NP_001138374.1 (proteasome subunit beta type-3), Sus scrofa

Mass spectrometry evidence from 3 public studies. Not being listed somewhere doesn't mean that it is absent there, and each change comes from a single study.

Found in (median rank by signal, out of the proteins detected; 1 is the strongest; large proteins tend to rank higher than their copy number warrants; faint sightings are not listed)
- muscle satellite cells | no. 690 of 2700 (1 study)
- skeletal muscle | no. 960 of 2100 (1 study)
- triceps brachii muscle | no. 660 of 950 (1 study)
- skeletal muscle (upper arm) | no. 990 of 1600 (1 study)
- skeletal muscle (thigh) | no. 1000 of 1700 (1 study)
- heart | no. 1200 of 1700 (1 study)